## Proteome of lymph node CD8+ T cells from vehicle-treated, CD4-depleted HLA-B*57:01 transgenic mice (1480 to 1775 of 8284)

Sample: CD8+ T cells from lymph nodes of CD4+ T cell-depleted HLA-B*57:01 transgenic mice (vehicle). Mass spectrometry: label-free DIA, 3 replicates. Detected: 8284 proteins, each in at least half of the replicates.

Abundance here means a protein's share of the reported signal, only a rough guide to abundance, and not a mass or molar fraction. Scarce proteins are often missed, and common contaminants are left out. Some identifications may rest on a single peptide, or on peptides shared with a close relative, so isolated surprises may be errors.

gene name,accession,description,share (ppm)
Psmc2,P46471,26S proteasome regulatory subunit 7,52
Rexo2,Q9D8S4,"Oligoribonuclease, mitochondrial",52
Krr1,Q8BGA5,KRR1 small subunit processome component homolog,52
Edc4,Q3UJB9,Enhancer of mRNA-decapping protein 4,52
Ifi203,O35368,Interferon-activable protein 203,52
Yy1,Q00899,Transcriptional repressor protein YY1,52
Ada,P03958,Adenosine deaminase,52
Nampt,Q99KQ4,Nicotinamide phosphoribosyltransferase,52
Ddi2,A2ADY9,Protein DDI1 homolog 2,52
Hmox2,O70252,Heme oxygenase 2,52
Rrp9,Q91WM3,U3 small nucleolar RNA-interacting protein 2,52
Cpsf7,Q8BTV2,Cleavage and polyadenylation specificity factor subunit 7,52
Gna13,P27601,Guanine nucleotide-binding protein subunit alpha-13,52
Mpst,Q99J99,3-mercaptopyruvate sulfurtransferase,52
Nob1,Q8BW10,RNA-binding protein NOB1,52
Bpifa2,P07743,BPI fold-containing family A member 2,52
Vkorc1,Q9CRC0,Vitamin K epoxide reductase complex subunit 1,52
Ago2,Q8CJG0,Protein argonaute-2,52
Ppie,Q9QZH3,Peptidyl-prolyl cis-trans isomerase E,52
Adprs,Q8CG72,ADP-ribosylhydrolase ARH3,52
Tmed4,Q8R1V4,Transmembrane emp24 domain-containing protein 4,52
Exosc10,P56960,Exosome complex component 10,52
Rae1,Q8C570,mRNA export factor,51
Snrpd1,P62315,Small nuclear ribonucleoprotein Sm D1,51
Nckap1l,Q8K1X4,Nck-associated protein 1-like,51
Usp5,P56399,Ubiquitin carboxyl-terminal hydrolase 5,51
Iars2,Q8BIJ6,"Isoleucine--tRNA ligase, mitochondrial",51
Gvin1,Q80SU7,Interferon-induced very large GTPase 1,51
Mtf2,Q02395,Metal-response element-binding transcription factor 2,51
Acp1,Q9D358,Low molecular weight phosphotyrosine protein phosphatase,51
Dad1,P61804,Dolichyl-diphosphooligosaccharide--protein glycosyltransferase subunit DAD1,51
Pcif1,P59114,mRNA (2'-O-methyladenosine-N(6)-)-methyltransferase,51
Cnih4,Q9CX13,Protein cornichon homolog 4,51
Polr2i,P60898,DNA-directed RNA polymerase II subunit RPB9,51
Lamtor2,Q9JHS3,Ragulator complex protein LAMTOR2,51
Srpra,Q9DBG7,Signal recognition particle receptor subunit alpha,51
mt-Nd2,P03893,NADH-ubiquinone oxidoreductase chain 2,51
Cst3,P21460,Cystatin-C,51
Akap8,Q9DBR0,A-kinase anchor protein 8,51
Rnpep,Q8VCT3,Aminopeptidase B,51
Stk38,Q91VJ4,Serine/threonine-protein kinase 38,51
Gbp2,Q9Z0E6,Guanylate-binding protein 2,51
Arhgef2,Q60875,Rho guanine nucleotide exchange factor 2,51
Hint2,Q9D0S9,Adenosine 5'-monophosphoramidase HINT2,51
Map4,P27546,Microtubule-associated protein 4,51
Toe1,Q9D2E2,Target of EGR1 protein 1,51
Uba7,Q9DBK7,Ubiquitin-like modifier-activating enzyme 7,51
Polr2b,Q8CFI7,DNA-directed RNA polymerase II subunit RPB2,51
Ube2k,P61087,Ubiquitin-conjugating enzyme E2 K,50
Imp3,Q921Y2,U3 small nucleolar ribonucleoprotein protein IMP3,50
Mrps5,Q99N87,Small ribosomal subunit protein uS5m,50
Acy1,Q99JW2,Aminoacylase-1,50
Sh3gl1,Q62419,Endophilin-A2,50
Gtf2f2,Q8R0A0,General transcription factor IIF subunit 2,50
Ctsw,P56203,Cathepsin W,50
Ring1,O35730,E3 ubiquitin-protein ligase RING1,50
Slc28a2,O88627,Sodium/nucleoside cotransporter 2,50
Cbl,P22682,E3 ubiquitin-protein ligase CBL,50
Nup85,Q8R480,Nuclear pore complex protein Nup85,50
Mydgf,Q9CPT4,Myeloid-derived growth factor,50
Ddx54,Q8K4L0,ATP-dependent RNA helicase DDX54,50
Pcf11,G3X9Z4,Pre-mRNA cleavage complex 2 protein Pcf11,50
Ist1,Q9CX00,IST1 homolog,50
Lpxn,Q99N69,Leupaxin,50
Ywhag,P61982,14-3-3 protein gamma,50
Akr7a2,Q8CG76,Aflatoxin B1 aldehyde reductase member 2,50
Oard1,Q8R5F3,ADP-ribose glycohydrolase OARD1,50
Plrg1,Q922V4,Pleiotropic regulator 1,50
Hspa14,Q99M31,Heat shock 70 kDa protein 14,50
Rbm4b,Q8VE92,RNA-binding protein 4B,50
Ube2d2,P62838,Ubiquitin-conjugating enzyme E2 D2,50
Dock11,A2AF47,Dedicator of cytokinesis protein 11,50
Mbd2,Q9Z2E1,Methyl-CpG-binding domain protein 2,50
Rab14,Q91V41,Ras-related protein Rab-14,50
Gmpr2,Q99L27,GMP reductase 2,50
Prpf31,Q8CCF0,U4/U6 small nuclear ribonucleoprotein Prp31,49
Mrps34,Q9JIK9,Small ribosomal subunit protein mS34,49
Apobec3,Q99J72,DNA dC->dU-editing enzyme APOBEC-3,49
Ap2a1,P17426,AP-2 complex subunit alpha-1,49
Rap2b,P61226,Ras-related protein Rap-2b,49
Aup1,P70295,Lipid droplet-regulating VLDL assembly factor AUP1,49
Fam98b,Q80VD1,Protein FAM98B,49
Eif2a,Q8BJW6,Eukaryotic translation initiation factor 2A,49
Nol10,Q5RJG1,Nucleolar protein 10,49
Gmps,Q3THK7,GMP synthase [glutamine-hydrolyzing],49
Cdkn2aip,Q8BI72,CDKN2A-interacting protein,49
Rrp1,P56183,Ribosomal RNA processing protein 1 homolog A,49
Ssr3,Q9DCF9,Translocon-associated protein subunit gamma,49
Gstt2,Q61133,Glutathione S-transferase theta-2,49
Rab11b,P46638,Ras-related protein Rab-11B,49
Akap9,Q70FJ1,A-kinase anchor protein 9,49
Ncoa3,O09000,Nuclear receptor coactivator 3,49
Metap1,Q8BP48,Methionine aminopeptidase 1,49
H2-K1,P01901,"H-2 class I histocompatibility antigen, K-B alpha chain",49
Tapbpl,Q8VD31,Tapasin-related protein,49
Def6,Q8C2K1,Differentially expressed in FDCP 6,49
Prkacb,P68181,cAMP-dependent protein kinase catalytic subunit beta,49
Parn,Q8VDG3,Poly(A)-specific ribonuclease PARN,49
Arf5,P84084,ADP-ribosylation factor 5,49
Ik,Q9Z1M8,Protein Red,49
Sp1,O89090,Transcription factor Sp1,49
Dynll1,P63168,"Dynein light chain 1, cytoplasmic",49
Clec2d,Q91V08,C-type lectin domain family 2 member D,49
Slirp,Q9D8T7,"SRA stem-loop-interacting RNA-binding protein, mitochondrial",48
Bud31,Q6PGH1,Protein BUD31 homolog,48
Osgep,Q8BWU5,tRNA N6-adenosine threonylcarbamoyltransferase,48
Cpt2,P52825,"Carnitine O-palmitoyltransferase 2, mitochondrial",48
Bckdhb,Q6P3A8,"2-oxoisovalerate dehydrogenase subunit beta, mitochondrial",48
Nop2,Q922K7,28S rRNA (cytosine-C(5))-methyltransferase,48
Zmpste24,Q80W54,CAAX prenyl protease 1 homolog,48
Eed,Q921E6,Polycomb protein EED,48
Pdk3,Q922H2,"[Pyruvate dehydrogenase (acetyl-transferring)] kinase isozyme 3, mitochondrial",48
Npepl1,Q6NSR8,Probable aminopeptidase NPEPL1,48
Psmf1,Q8BHL8,Proteasome inhibitor PI31 subunit,48
Mtnd4,P03911,NADH-ubiquinone oxidoreductase chain 4,48
Cinp,Q9D0V8,Cyclin-dependent kinase 2-interacting protein,48
Dffb,O54788,DNA fragmentation factor subunit beta,48
Aldh2,P47738,"Aldehyde dehydrogenase, mitochondrial",48
Purb,O35295,Transcriptional regulator protein Pur-beta,48
Isoc2a,P85094,Isochorismatase domain-containing protein 2A,48
Ccdc25,Q78PG9,Coiled-coil domain-containing protein 25,48
Sigirr,Q9JLZ8,Single Ig IL-1-related receptor,48
Rtf1,A2AQ19,RNA polymerase-associated protein RTF1 homolog,48
Ubash3a,Q3V3E1,Ubiquitin-associated and SH3 domain-containing protein A,48
Kpna6,O35345,Importin subunit alpha-7,48
Tbl3,Q8C4J7,Transducin beta-like protein 3,47
Grn,P28798,Progranulin,47
Agpat3,Q9D517,1-acyl-sn-glycerol-3-phosphate acyltransferase gamma,47
Csrp1,P97315,Cysteine and glycine-rich protein 1,47
Gga1,Q8R0H9,ADP-ribosylation factor-binding protein GGA1,47
Surf1,P09925,Surfeit locus protein 1,47
Get3,O54984,ATPase GET3,47
Ncbp3,Q8BZR9,Nuclear cap-binding protein subunit 3,47
Trappc3,O55013,Trafficking protein particle complex subunit 3,47
Lypla1,P97823,Acyl-protein thioesterase 1,47
Wdr33,Q8K4P0,pre-mRNA 3' end processing protein WDR33,47
Epx,P49290,Eosinophil peroxidase,47
Nup35,Q8R4R6,Nucleoporin NUP35,47
Hdhd5,Q91WM2,Haloacid dehalogenase-like hydrolase domain-containing 5,47
Sell,P18337,L-selectin,47
Pdlim2,Q8R1G6,PDZ and LIM domain protein 2,47
Recql,Q9Z129,ATP-dependent DNA helicase Q1,47
Ide,Q9JHR7,Insulin-degrading enzyme,47
Polr3c,Q9D483,DNA-directed RNA polymerase III subunit RPC3,47
Dctn2,Q99KJ8,Dynactin subunit 2,47
Pum3,Q8BKS9,Pumilio homolog 3,47
Fli1,P26323,Friend leukemia integration 1 transcription factor,47
Kpna4,O35343,Importin subunit alpha-3,47
Eif4b,Q8BGD9,Eukaryotic translation initiation factor 4B,47
Foxp1,P58462,Forkhead box protein P1,47
Supt5h,O55201,Transcription elongation factor SPT5,47
Ppp1cc,P63087,Serine/threonine-protein phosphatase PP1-gamma catalytic subunit,47
H3-5/H3-3a,P02301,Histone H3.3C,46
Wbp11,Q923D5,WW domain-binding protein 11,46
Acsl5,Q8JZR0,Long-chain-fatty-acid--CoA ligase 5,46
Cltb,Q6IRU5,Clathrin light chain B,46
Tsg101,Q61187,Tumor susceptibility gene 101 protein,46
Ifih1,Q8R5F7,Interferon-induced helicase C domain-containing protein 1,46
Slc35c1,Q8BLX4,GDP-fucose transporter 1,46
Snx2,Q9CWK8,Sorting nexin-2,46
Larp1,Q6ZQ58,La-related protein 1,46
Hdac2,P70288,Histone deacetylase 2,46
Btf3l4,Q9CQH7,Transcription factor BTF3 homolog 4,46
Ptpn7,Q8BUM3,Tyrosine-protein phosphatase non-receptor type 7,46
Rad23a,P54726,UV excision repair protein RAD23 homolog A,46
Srp68,Q8BMA6,Signal recognition particle subunit SRP68,46
Mrpl24,Q9CQ06,Large ribosomal subunit protein uL24m,46
Dnttip2,Q8R2M2,Deoxynucleotidyltransferase terminal-interacting protein 2,46
Ndufb5,Q9CQH3,"NADH dehydrogenase [ubiquinone] 1 beta subcomplex subunit 5, mitochondrial",46
Rad21,Q61550,Double-strand-break repair protein rad21 homolog,46
Ptgr2,Q8VDQ1,Prostaglandin reductase 2,46
Psme3,P61290,Proteasome activator complex subunit 3,46
Cops3,O88543,COP9 signalosome complex subunit 3,46
Vsir,Q9D659,V-type immunoglobulin domain-containing suppressor of T-cell activation,45
F11r,O88792,Junctional adhesion molecule A,45
Drg1,P32233,Developmentally-regulated GTP-binding protein 1,45
Pdxdc1,Q99K01,Pyridoxal-dependent decarboxylase domain-containing protein 1,45
Rbm28,Q8CGC6,RNA-binding protein 28,45
Rrp1b,Q91YK2,Ribosomal RNA processing protein 1 homolog B,45
Ampd2,Q9DBT5,AMP deaminase 2,45
Larp7,Q05CL8,La-related protein 7,45
Prpf40a,Q9R1C7,Pre-mRNA-processing factor 40 homolog A,45
Ly9,Q01965,T-lymphocyte surface antigen Ly-9,45
Aldh6a1,Q9EQ20,"Methylmalonate-semialdehyde/malonate-semialdehyde dehydrogenase [acylating], mitochondrial",45
Ppil4,Q9CXG3,Peptidyl-prolyl cis-trans isomerase-like 4,45
Nfkb2,Q9WTK5,Nuclear factor NF-kappa-B p100 subunit,45
Spag7,Q7TNE3,Sperm-associated antigen 7,45
Atp13a1,Q9EPE9,Endoplasmic reticulum transmembrane helix translocase,45
Surf6,P70279,Surfeit locus protein 6,45
Xpo7,Q9EPK7,Exportin-7,45
Wdr46,Q9Z0H1,WD repeat-containing protein 46,45
Noc2l,Q9WV70,Nucleolar complex protein 2 homolog,45
Hsdl2,Q2TPA8,Hydroxysteroid dehydrogenase-like protein 2,45
Atg12,Q9CQY1,Ubiquitin-like protein ATG12,45
Camk2d,Q6PHZ2,Calcium/calmodulin-dependent protein kinase type II subunit delta,45
Nol11,Q8BJW5,Nucleolar protein 11,45
Padi2,Q08642,Protein-arginine deiminase type-2,45
Fth1,P09528,Ferritin heavy chain,45
Ahctf1,Q8CJF7,Protein ELYS,45
Gmds,Q8K0C9,"GDP-mannose 4,6 dehydratase",45
Nat10,Q8K224,RNA cytidine acetyltransferase,45
Usp9x,P70398,Ubiquitin carboxyl-terminal hydrolase 9X,45
Nfu1,Q9QZ23,"NFU1 iron-sulfur cluster scaffold homolog, mitochondrial",45
Psat1,Q99K85,Phosphoserine aminotransferase,44
Snx5,Q9D8U8,Sorting nexin-5,44
Htatsf1,Q8BGC0,17S U2 SnRNP complex component HTATSF1,44
Xrn1,P97789,5'-3' exoribonuclease 1,44
Pmpca,Q9DC61,Mitochondrial-processing peptidase subunit alpha,44
Sin3a,Q60520,Paired amphipathic helix protein Sin3a,44
Cwc22,Q8C5N3,Pre-mRNA-splicing factor CWC22 homolog,44
Htra2,Q9JIY5,"Serine protease HTRA2, mitochondrial",44
Usp3,Q91W36,Ubiquitin carboxyl-terminal hydrolase 3,44
Serpinb1a,Q9D154,Leukocyte elastase inhibitor A,44
Rnps1,Q99M28,RNA-binding protein with serine-rich domain 1,44
Rrm1,P07742,Ribonucleoside-diphosphate reductase large subunit,44
Trim21,Q62191,E3 ubiquitin-protein ligase TRIM21,44
Srpk1,O70551,SRSF protein kinase 1,44
Cisd1,Q91WS0,CDGSH iron-sulfur domain-containing protein 1,44
Atp6v1c1,Q9Z1G3,V-type proton ATPase subunit C 1,44
Ccnk,O88874,Cyclin-K,44
Pld3,O35405,5'-3' exonuclease PLD3,44
Tmem43,Q9DBS1,Transmembrane protein 43,44
Mettl1,Q9Z120,tRNA (guanine-N(7)-)-methyltransferase,44
Isca2,Q9DCB8,"Iron-sulfur cluster assembly 2 homolog, mitochondrial",44
Nop16,Q9CPT5,Nucleolar protein 16,44
Wnk1,P83741,Serine/threonine-protein kinase WNK1,44
Nfyc,P70353,Nuclear transcription factor Y subunit gamma,44
Pde2a,Q922S4,"cGMP-dependent 3',5'-cyclic phosphodiesterase",44
QNG1,G3X8U3,Queuosine 5'-phosphate N-glycosylase/hydrolase,44
Dpm3,Q9D1Q4,Dolichol-phosphate mannosyltransferase subunit 3,44
Rnaseh2b,Q80ZV0,Ribonuclease H2 subunit B,44
Sart1,Q9Z315,U4/U6.U5 tri-snRNP-associated protein 1,44
Wdr75,Q3U821,WD repeat-containing protein 75,44
Nme3,Q9WV85,Nucleoside diphosphate kinase 3,44
Atp2a3,Q64518,Sarcoplasmic/endoplasmic reticulum calcium ATPase 3,44
Tsnax,Q9QZE7,Translin-associated protein X,44
Ogt,Q8CGY8,UDP-N-acetylglucosamine--peptide N-acetylglucosaminyltransferase 110 kDa subunit,43
Thoc5,Q8BKT7,THO complex subunit 5 homolog,43
Chmp5,Q9D7S9,Charged multivesicular body protein 5,43
Gbe1,Q9D6Y9,"1,4-alpha-glucan-branching enzyme",43
Tbc1d13,Q8R3D1,TBC1 domain family member 13,43
Trappc4,Q9ES56,Trafficking protein particle complex subunit 4,43
Ctnnbl1,Q9CWL8,Beta-catenin-like protein 1,43
Afg2a,Q3UMC0,ATPase family gene 2 protein homolog A,43
Nmi,O35309,N-myc-interactor,43
Mrpl13,Q9D1P0,Large ribosomal subunit protein uL13m,43
Ddx42,Q810A7,ATP-dependent RNA helicase DDX42,43
Nt5e,Q61503,5'-nucleotidase,43
Ubxn1,Q922Y1,UBX domain-containing protein 1,43
Aatf,Q9JKX4,Protein AATF,43
Wdr82,Q8BFQ4,WD repeat-containing protein 82,43
Actbl2,Q8BFZ3,Beta-actin-like protein 2,43
Elp1,Q7TT37,Elongator complex protein 1,43
Bysl,O54825,Bystin,43
Polr3d,Q91WD1,DNA-directed RNA polymerase III subunit RPC4,43
Rps23,P62267,Small ribosomal subunit protein uS12,43
Nup62,Q63850,Nuclear pore glycoprotein p62,43
Man1a1,P45700,"Mannosyl-oligosaccharide 1,2-alpha-mannosidase IA",43
Ppwd1,Q8CEC6,Peptidylprolyl isomerase domain and WD repeat-containing protein 1,43
Btbd9,Q8C726,BTB/POZ domain-containing protein 9,43
Srrm1,Q52KI8,Serine/arginine repetitive matrix protein 1,43
Ptrh2,Q8R2Y8,"Peptidyl-tRNA hydrolase 2, mitochondrial",43
Atp6v1b2,P62814,"V-type proton ATPase subunit B, brain isoform",43
Mrpl58,Q8R035,Large ribosomal subunit protein mL62,43
Stag1,Q9D3E6,Cohesin subunit SA-1,43
Agfg1,Q8K2K6,Arf-GAP domain and FG repeat-containing protein 1,43
Casd1,Q7TN73,N-acetylneuraminate (7)9-O-acetyltransferase,43
Mrpl47,Q8K2Y7,Large ribosomal subunit protein uL29m,43
Acot9,Q9R0X4,"Acyl-coenzyme A thioesterase 9, mitochondrial",43
Tbc1d17,Q8BYH7,TBC1 domain family member 17,43
Chmp1a,Q921W0,Charged multivesicular body protein 1a,43
Nt5dc1,Q8C5P5,5'-nucleotidase domain-containing protein 1,43
Vps4a,Q8VEJ9,Vacuolar protein sorting-associated protein 4A,42
Mrpl37,Q921S7,Large ribosomal subunit protein mL37,42
Babam2,Q8K3W0,BRISC and BRCA1-A complex member 2,42
Nup160,Q9Z0W3,Nuclear pore complex protein Nup160,42
Q9CRC3,Q9CRC3,UPF0235 protein C15orf40 homolog,42
Ipo4,Q8VI75,Importin-4,42
Samm50,Q8BGH2,Sorting and assembly machinery component 50 homolog,42
Dtymk,P97930,Thymidylate kinase,42
Tomm70,Q9CZW5,Mitochondrial import receptor subunit TOM70,42
Polr2h,Q923G2,"DNA-directed RNA polymerases I, II, and III subunit RPABC3",42
Nt5c3b,Q3UFY7,7-methylguanosine phosphate-specific 5'-nucleotidase,42
Rel,P15307,Proto-oncogene c-Rel,42
Exosc5,Q9CRA8,Exosome complex component RRP46,42
Pcid2,Q8BFV2,PCI domain-containing protein 2,42
Prpf4,Q9DAW6,U4/U6 small nuclear ribonucleoprotein Prp4,42
Eefsec,Q9JHW4,Selenocysteine-specific elongation factor,42
Gyg1,Q9R062,Glycogenin-1,42
Gtf3c4,Q8BMQ2,General transcription factor 3C polypeptide 4,42
Tial1,P70318,Nucleolysin TIAR,42
Dhfr,P00375,Dihydrofolate reductase,42
Ppp2r5c,Q60996,Serine/threonine-protein phosphatase 2A 56 kDa regulatory subunit gamma isoform,42
Dcaf8,Q8N7N5,DDB1- and CUL4-associated factor 8,42
Scyl1,Q9EQC5,N-terminal kinase-like protein,41
Tmem106b,Q80X71,Transmembrane protein 106B,41